Title: NPM3 (Nucleophosmin/nucleoplasmin 3), Chlorocebus sabaeus

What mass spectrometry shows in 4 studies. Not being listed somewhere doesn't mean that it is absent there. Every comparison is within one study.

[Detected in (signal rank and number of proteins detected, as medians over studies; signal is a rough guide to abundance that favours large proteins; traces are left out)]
COS-7 cells | no. 1500 of 7900 (1 study)
Vero E6 cells (Chlorocebus sabaeus with Severe acute respiratory syndrome coronavirus 2) | no. 1200 of 4400 (3 studies, 460 to 3800)
Vero E6 cells | no. 2500 of 5100 (2 studies, 940 to 4000)